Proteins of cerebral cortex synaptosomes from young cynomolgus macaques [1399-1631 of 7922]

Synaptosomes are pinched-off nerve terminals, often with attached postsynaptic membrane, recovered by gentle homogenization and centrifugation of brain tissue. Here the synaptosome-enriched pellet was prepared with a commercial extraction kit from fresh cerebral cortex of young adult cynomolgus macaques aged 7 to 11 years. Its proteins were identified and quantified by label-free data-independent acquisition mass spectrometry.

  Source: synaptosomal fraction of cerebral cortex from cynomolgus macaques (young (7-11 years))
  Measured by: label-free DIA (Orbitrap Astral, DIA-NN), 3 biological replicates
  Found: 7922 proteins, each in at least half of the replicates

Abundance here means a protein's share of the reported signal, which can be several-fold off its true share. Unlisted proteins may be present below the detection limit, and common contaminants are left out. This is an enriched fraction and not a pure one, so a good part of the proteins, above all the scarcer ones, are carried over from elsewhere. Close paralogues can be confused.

1399. SNRPN Small nuclear ribonucleoprotein-associated protein N; 100 ppm
1400. NRXN3 Neurexin 3; 100 ppm
1401. SYT7 Synaptotagmin 7; 100 ppm
1402. PSMD1 26S proteasome non-ATPase regulatory subunit 1; 100 ppm
1403. PIP4K2B Phosphatidylinositol-5-phosphate 4-kinase type 2 beta; 100 ppm
1404. MRPL11 Large ribosomal subunit protein uL11m; 100 ppm
1405. TPPP3 Tubulin polymerization-promoting protein family member 3; 100 ppm
1406. NONO Non-POU domain containing octamer binding; 100 ppm
1407. DLGAP2 DLG associated protein 2; 100 ppm
1408. EPN3 Epsin 3; 100 ppm
1409. SLC30A3 Probable proton-coupled zinc antiporter SLC30A3; 100 ppm
1410. CTNNB1 Catenin beta-1; 100 ppm
1411. PGM2L1 Phosphoglucomutase 2 like 1; 100 ppm
1412. CLASP2 Cytoplasmic linker associated protein 2; 100 ppm
1413. PHPT1 14 kDa phosphohistidine phosphatase; 100 ppm
1414. EMD Emerin; 100 ppm
1415. A0A2K5U0U8 peptidylprolyl isomerase; 99 ppm
1416. FKBP4 peptidylprolyl isomerase; 99 ppm
1417. SNRPD3 Small nuclear ribonucleoprotein Sm D3; 99 ppm
1418. SERINC1 Serine incorporator 1; 99 ppm
1419. SCAMP1 Secretory carrier-associated membrane protein; 99 ppm
1420. CELF2 CUGBP Elav-like family member 2; 99 ppm
1421. MPI Mannose-6-phosphate isomerase; 99 ppm
1422. PUDP Pseudouridine 5'-phosphatase; 99 ppm
1423. SIAE Sialic acid acetylesterase; 99 ppm
1424. TPRG1L Tumor protein p63 regulated 1 like; 98 ppm
1425. ALB Albumin; 98 ppm
1426. TIMM22 Mitochondrial import inner membrane translocase subunit TIM22; 98 ppm
1427. PLBD2 Phospholipase B-like; 98 ppm
1428. TRAPPC3 Trafficking protein particle complex subunit; 98 ppm
1429. DPP10 Dipeptidyl peptidase like 10; 98 ppm
1430. CISD3 CDGSH iron sulfur domain 3; 98 ppm
1431. PEX5L Peroxisomal biogenesis factor 5 like; 98 ppm
1432. A0A2K5UDB4 Aminotransferase class V domain-containing protein; 98 ppm
1433. SBDS Ribosome maturation protein SBDS; 97 ppm
1434. CLPP ATP-dependent Clp protease proteolytic subunit; 97 ppm
1435. ITGAV Integrin subunit alpha V; 97 ppm
1436. PRPF8 Pre-mRNA processing factor 8; 97 ppm
1437. RGS7BP R7 family-binding protein; 97 ppm
1438. A0A2K5VEP8 Large ribosomal subunit protein uL2; 97 ppm
1439. RHOA Transforming protein RhoA; 97 ppm
1440. DNPEP Aspartyl aminopeptidase; 97 ppm
1441. TXN2 Thioredoxin 2; 97 ppm
1442. UQCC2 Mitochondrial nucleoid factor 1; 96 ppm
1443. PPP1R12A Protein phosphatase 1 regulatory subunit; 96 ppm
1444. ITSN1 Intersectin 1; 96 ppm
1445. APRT Adenine phosphoribosyltransferase; 95 ppm
1446. VAMP1 Vesicle associated membrane protein 1; 95 ppm
1447. PCDH9 Protocadherin 9; 95 ppm
1448. TMX4 Thioredoxin related transmembrane protein 4; 95 ppm
1449. CNTNAP5 Contactin associated protein family member 5; 95 ppm
1450. DENR Density-regulated protein; 95 ppm
1451. TMEM109 Transmembrane protein 109; 94 ppm
1452. MPST Sulfurtransferase; 94 ppm
1453. CSNK2B Casein kinase II subunit beta; 94 ppm
1454. COASY Coenzyme A synthase; 94 ppm
1455. A0A2K5VFT9 Lon N-terminal domain-containing protein; 94 ppm
1456. SYBU Syntabulin; 93 ppm
1457. KCNIP4 Kv channel-interacting protein 4; 93 ppm
1458. A0A2K5VCX4 ACB domain-containing protein; 93 ppm
1459. HIBCH 3-hydroxyisobutyryl-CoA hydrolase; 93 ppm
1460. ZYX Zyxin; 93 ppm
1461. CSDE1 Cold shock domain containing E1; 93 ppm
1462. EIF5 Eukaryotic translation initiation factor 5; 93 ppm
1463. SRP9 Signal recognition particle 9 kDa protein; 93 ppm
1464. A0A2K5VXF1 Protein-tyrosine phosphatase receptor IA-2 ectodomain domain-containing protein; 92 ppm
1465. ARCN1 Coatomer subunit delta; 92 ppm
1466. A0A7N9CXZ1 HTH cro/C1-type domain-containing protein; 92 ppm
1467. ARHGAP44 Rho GTPase activating protein 44; 92 ppm
1468. DDX17 RNA helicase; 92 ppm
1469. SVOP Synaptic vesicle 2-related protein; 92 ppm
1470. LCP1 Lymphocyte cytosolic protein 1; 92 ppm
1471. IQSEC1 IQ motif and Sec7 domain ArfGEF 1; 92 ppm
1472. C6orf136 Chromosome 6 open reading frame 136; 92 ppm
1473. CRAT Carnitine O-acetyltransferase; 92 ppm
1474. HMOX2 Heme oxygenase 2; 92 ppm
1475. NQO1 NAD(P)H dehydrogenase [quinone] 1; 91 ppm
1476. GORASP2 Golgi reassembly stacking protein 2; 91 ppm
1477. PSMD2 26S proteasome non-ATPase regulatory subunit 2; 91 ppm
1478. SH3BGRL Adapter SH3BGRL; 91 ppm
1479. CAPN1 Calpain-1 catalytic subunit; 91 ppm
1480. COPE Coatomer subunit epsilon; 91 ppm
1481. LAMP2 Lysosomal associated membrane protein 2; 91 ppm
1482. HMGCL Hydroxymethylglutaryl-CoA lyase, mitochondrial; 91 ppm
1483. CORO2B Coronin; 91 ppm
1484. PPIL1 Peptidyl-prolyl cis-trans isomerase; 91 ppm
1485. PDCD5 Programmed cell death 5; 91 ppm
1486. PTGFRN Prostaglandin F2 receptor inhibitor; 91 ppm
1487. EPHA4 receptor protein-tyrosine kinase; 91 ppm
1488. LANCL2 LanC like glutathione S-transferase 2; 91 ppm
1489. DKK3 Brain cDNA, clone: QtrA-12610, similar to human dickkopf homolog 3 (Xenopus laevis) (DKK3); 91 ppm
1490. HDGFL3 HDGF like 3; 91 ppm
1491. ZC2HC1A Zinc finger C2HC-type containing 1A; 90 ppm
1492. PIANP PILR alpha-associated neural protein; 90 ppm
1493. TNKS1BP1 Tankyrase 1 binding protein 1; 90 ppm
1494. PSMC1 Proteasome 26S subunit, ATPase 1; 90 ppm
1495. GSN Gelsolin; 90 ppm
1496. SCAMP4 Secretory carrier-associated membrane protein; 90 ppm
1497. ISOC2 Isochorismatase domain-containing protein 2; 90 ppm
1498. A0A7N9D5R5 D-aminoacyl-tRNA deacylase; 89 ppm
1499. MVP Major vault protein; 89 ppm
1500. G7P8J2 Multifunctional fusion protein; 89 ppm
1501. ACTR1B Actin related protein 1B; 89 ppm
1502. LMO7 LIM domain 7; 89 ppm
1503. TSPAN7 Tetraspanin 7; 89 ppm
1504. RAB3B Ras-related protein Rab-3; 89 ppm
1505. IQSEC2 IQ motif and Sec7 domain ArfGEF 2; 89 ppm
1506. WIPI2 WD repeat domain phosphoinositide-interacting protein 2; 89 ppm
1507. FAM241B Family with sequence similarity 241 member B; 89 ppm
1508. CRTAC1 Cartilage acidic protein 1; 89 ppm
1509. AKAP5 A-kinase anchoring protein 5; 89 ppm
1510. SRRM2 Serine/arginine repetitive matrix 2; 89 ppm
1511. SCAMP3 Secretory carrier-associated membrane protein; 89 ppm
1512. HYCC2 Hyccin PI4KA lipid kinase complex subunit 2; 88 ppm
1513. DDX5 Probable ATP-dependent RNA helicase DDX5; 88 ppm
1514. PCSK1 Neuroendocrine convertase 1; 88 ppm
1515. MRPS18B Small ribosomal subunit protein mS40; 88 ppm
1516. PRKACA cAMP-dependent protein kinase catalytic subunit alpha; 88 ppm
1517. PDK2 Protein-serine/threonine kinase; 88 ppm
1518. A0A2K5WB89 Ras-related protein Rab-11B; 88 ppm
1519. NIPSNAP2 Nipsnap homolog 2; 87 ppm
1520. A0A2K5X2M3 Ig-like domain-containing protein; 87 ppm
1521. MRPS18A Mitochondrial ribosomal protein S18A; 87 ppm
1522. DUT Deoxyuridine 5'-triphosphate nucleotidohydrolase; 87 ppm
1523. PPM1E Protein phosphatase, Mg2+/Mn2+ dependent 1E; 87 ppm
1524. MRPS28 Mitochondrial ribosomal protein S28; 87 ppm
1525. A0A2K5UE20 Small ribosomal subunit protein eS10; 87 ppm
1526. TBC1D24 TBC1 domain family member 24; 87 ppm
1527. RELCH RAB11 binding and LisH domain, coiled-coil and HEAT repeat containing; 87 ppm
1528. NDEL1 Nuclear distribution protein nudE-like 1; 87 ppm
1529. JAM2 Junctional adhesion molecule 2; 87 ppm
1530. PTK2B non-specific protein-tyrosine kinase; 87 ppm
1531. ARHGDIB Rho GDP dissociation inhibitor beta; 86 ppm
1532. SLC2A3 Solute carrier family 2, facilitated glucose transporter member 3; 86 ppm
1533. FBXO2 F-box protein 2; 86 ppm
1534. TJP1 Tight junction protein 1; 86 ppm
1535. PCF11 PCF11 cleavage and polyadenylation factor subunit; 86 ppm
1536. PPIF peptidylprolyl isomerase; 86 ppm
1537. A0A2K5VXV5 Mitochondrial carrier-like protein 1; 86 ppm
1538. TUBG1 Tubulin gamma chain; 86 ppm
1539. RABEP1 Rabaptin, RAB GTPase binding effector protein 1; 86 ppm
1540. COPS4 COP9 signalosome complex subunit 4; 86 ppm
1541. SEC16A Protein transport protein sec16; 85 ppm
1542. EEA1 Early endosome antigen 1; 85 ppm
1543. ACO1 Cytoplasmic aconitate hydratase; 85 ppm
1544. KHSRP KH-type splicing regulatory protein; 85 ppm
1545. PDE1A Phosphodiesterase; 85 ppm
1546. TMEM33 Transmembrane protein 33; 85 ppm
1547. WDR44 WD repeat-containing protein 44; 85 ppm
1548. A0A2K5U2M7 Tropomyosin alpha-3 chain; 85 ppm
1549. OGA O-GlcNAcase; 85 ppm
1550. A0A2K5UTE7 EF-hand domain-containing protein; 85 ppm
1551. DAG1 Dystroglycan 1; 84 ppm
1552. ACHE Carboxylic ester hydrolase; 84 ppm
1553. PECR Peroxisomal trans-2-enoyl-CoA reductase; 84 ppm
1554. COTL1 Coactosin like F-actin binding protein 1; 84 ppm
1555. NUDCD2 NudC domain containing 2; 84 ppm
1556. PEPD Xaa-Pro dipeptidase; 84 ppm
1557. A0A7N9CIN2 Transcription elongation factor A protein-like 3; 84 ppm
1558. TTC9B Tetratricopeptide repeat domain 9B; 84 ppm
1559. EIF4E Eukaryotic translation initiation factor 4E; 84 ppm
1560. FARSA Phenylalanine--tRNA ligase alpha subunit; 84 ppm
1561. PRPH Peripherin; 84 ppm
1562. MACF1 Microtubule actin crosslinking factor 1; 84 ppm
1563. NEO1 Neogenin 1; 84 ppm
1564. ATG3 Ubiquitin-like-conjugating enzyme ATG3; 83 ppm
1565. AP3M2 AP-3 complex subunit mu-2; 83 ppm
1566. DNAJB2 DnaJ heat shock protein family (Hsp40) member B2; 83 ppm
1567. FLNB Filamin B; 83 ppm
1568. GUCY1A2 guanylate cyclase; 83 ppm
1569. PAK2 non-specific serine/threonine protein kinase; 83 ppm
1570. MADD MAP kinase-activating death domain protein; 83 ppm
1571. TRPV2 Transient receptor potential cation channel subfamily V member 2; 83 ppm
1572. TMOD3 Tropomodulin 3; 83 ppm
1573. UBXN1 UBX domain protein 1; 83 ppm
1574. LSM14B LSM family member 14B; 83 ppm
1575. A0A7N9IDE0 Ankyrin 3; 83 ppm
1576. MRPS16 Small ribosomal subunit protein bS16m; 83 ppm
1577. RPN2 Dolichyl-diphosphooligosaccharide--protein glycosyltransferase subunit 2; 83 ppm
1578. MRPL43 Large ribosomal subunit protein mL43; 83 ppm
1579. GOLGA2 Golgin A2; 83 ppm
1580. HSBP1 Heat shock factor-binding protein 1; 83 ppm
1581. MTARC2 Mitochondrial amidoxime reducing component 2; 83 ppm
1582. H1-1 H1.1 linker histone, cluster member; 83 ppm
1583. MRPS31 Small ribosomal subunit protein mS31; 82 ppm
1584. DBT Dihydrolipoamide acetyltransferase component of pyruvate dehydrogenase complex; 82 ppm
1585. UBFD1 Ubiquitin family domain containing 1; 82 ppm
1586. DTYMK dTMP kinase; 82 ppm
1587. NECTIN1 Nectin cell adhesion molecule 1; 82 ppm
1588. NEDD4L HECT-type E3 ubiquitin transferase; 82 ppm
1589. SKIC8 Superkiller complex protein 8; 82 ppm
1590. GATM Glycine amidinotransferase, mitochondrial; 82 ppm
1591. MRPS7 Small ribosomal subunit protein uS7m; 82 ppm
1592. FUNDC2 FUN14 domain-containing protein 2; 82 ppm
1593. RPS18 Small ribosomal subunit protein uS13; 81 ppm
1594. CC2D1A Coiled-coil and C2 domain containing 1A; 81 ppm
1595. COMMD9 COMM domain containing 9; 81 ppm
1596. METAP2 Methionine aminopeptidase 2; 81 ppm
1597. ALDH1L1 10-formyltetrahydrofolate dehydrogenase; 81 ppm
1598. UBE2Z Ubiquitin-conjugating enzyme E2 Z; 81 ppm
1599. PPP1CA Serine/threonine-protein phosphatase; 81 ppm
1600. BRSK1 BR serine/threonine kinase 1; 81 ppm
1601. HNRNPH3 Heterogeneous nuclear ribonucleoprotein H3; 81 ppm
1602. ARPP19 cAMP-regulated phosphoprotein 19; 81 ppm
1603. WDR13 WD repeat domain 13; 81 ppm
1604. MYH9 Myosin-9; 81 ppm
1605. ITPR1 Inositol 1,4,5-trisphosphate receptor; 81 ppm
1606. TRIP11 Thyroid hormone receptor interactor 11; 80 ppm
1607. PFDN4 Prefoldin subunit 4; 80 ppm
1608. NLGN3 Neuroligin 3; 80 ppm
1609. SARS2 serine--tRNA ligase; 80 ppm
1610. FDXR NADPH:adrenodoxin oxidoreductase, mitochondrial; 80 ppm
1611. COX16 Cytochrome c oxidase assembly protein COX16 homolog, mitochondrial; 80 ppm
1612. DHRS1 Dehydrogenase/reductase 1; 80 ppm
1613. AP3D1 AP-3 complex subunit delta; 80 ppm
1614. ADRM1 ADRM1 26S proteasome ubiquitin receptor; 80 ppm
1615. PSME1 Proteasome activator complex subunit 1; 80 ppm
1616. A0A7N9IFN5 Guanine nucleotide-binding protein subunit alpha-11; 80 ppm
1617. NCK1 Cytoplasmic protein; 80 ppm
1618. GPS1 G protein pathway suppressor 1; 80 ppm
1619. LYSMD2 LysM and putative peptidoglycan-binding domain-containing protein 2; 80 ppm
1620. RMDN1 Regulator of microtubule dynamics protein 1; 79 ppm
1621. A0A2K5UHP0 Large ribosomal subunit protein mL62; 79 ppm
1622. QRSL1 Glutamyl-tRNA(Gln) amidotransferase subunit A, mitochondrial; 79 ppm
1623. SCCPDH Saccharopine dehydrogenase-like oxidoreductase; 79 ppm
1624. TPD52L1 TPD52 like 1; 79 ppm
1625. EIF4G1 Eukaryotic translation initiation factor 4 gamma 1; 79 ppm
1626. KDM1B Lysine demethylase 1B; 79 ppm
1627. LRRC7 Leucine rich repeat containing 7; 79 ppm
1628. SMIM20 Small integral membrane protein 20; 79 ppm
1629. A0A2K5W947 acetyl-CoA C-acetyltransferase; 79 ppm
1630. SORBS2 Sorbin and SH3 domain containing 2; 79 ppm
1631. CNN2 Calponin; 79 ppm